**DNA-directed RNA polymerase I subunit 1 (NRPA1), Arabidopsis thaliana**

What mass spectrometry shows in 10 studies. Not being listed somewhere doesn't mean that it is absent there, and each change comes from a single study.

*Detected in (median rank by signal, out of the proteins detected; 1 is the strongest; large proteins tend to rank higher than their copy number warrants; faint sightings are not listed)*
• cell suspension culture; #2100 of 4800 (1 study)
• seedling; #2700 of 6000 (2 studies, 1700 to 3600)
• seed; #3700 of 7800 (1 study)

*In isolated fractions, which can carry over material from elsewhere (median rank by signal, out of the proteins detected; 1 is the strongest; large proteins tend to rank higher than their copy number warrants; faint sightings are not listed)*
• inflorescence, nuclei-enriched extract; #380 of 3200 (1 study)
• cultured cells, clathrin-coated vesicles; #680 of 3400 (1 study)

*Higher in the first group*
• phosphate vs phosphate-starved — Arabidopsis thaliana suspension cell cultures — 3.2× (n=4)
• phosphite vs phosphate-starved — Arabidopsis thaliana suspension cell cultures — 2.7× (n=4)
• imbibed (48 h) vs after-ripened seeds, monosomal fraction — seeds of Arabidopsis thaliana accession Col-0 — 3.2× (n=3)

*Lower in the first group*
• Cvi-0 vs Col-0, imbibed seeds, monosomal fraction — seeds of Arabidopsis thaliana accession Cvi-0 vs seeds of Arabidopsis thaliana accession Col-0 — 5.4× (n=3)
• Cvi-0 vs Col-0, imbibed seeds, polysomal fraction — seeds of Arabidopsis thaliana accession Cvi-0 vs seeds of Arabidopsis thaliana accession Col-0 — 4× (n=3)
• light-grown vs dark-grown — Arabidopsis thaliana cell suspension cultures — 1.6× (n=4)
• nitrogen starvation vs control with nitrogen — Arabidopsis thaliana Col-0 plants — 5.8× (n=4)
• carbon starvation vs control with carbon, in atg7 knockout — Arabidopsis thaliana plants — 1.6× (n=4)
• nitrogen starvation vs control with nitrogen, in atg7 knockout — Arabidopsis thaliana plants — 2.3× (n=4)
• nitrogen starvation vs control with nitrogen, in atg8 nine-gene mutant — Arabidopsis thaliana plants — quantified only in atg8 control (n=4)

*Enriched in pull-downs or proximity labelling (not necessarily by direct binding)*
• VRN1-FLAG line #37 IP vs IP in wild type without the transgene — anti-FLAG immunoprecipitates from crosslinked nuclei of Arabidopsis thaliana seedlings — 6.3× (n=2)

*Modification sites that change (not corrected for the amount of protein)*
• S1331 phosphorylation (Q9SVY0): phosphate vs phosphate-starved — Arabidopsis thaliana suspension cell cultures — 4.5× higher (n=4)
• S1331 phosphorylation (Q9SVY0): phosphite vs phosphate-starved — Arabidopsis thaliana suspension cell cultures — 10× higher (n=3)
• S273 phosphorylation (Q9SVY0): phosphate vs phosphate-starved — Arabidopsis thaliana suspension cell cultures — quantified only in phosphate (n=4)
• T1326 phosphorylation (Q9SVY0): phosphite vs phosphate-starved — Arabidopsis thaliana suspension cell cultures — 3.9× higher (n=3)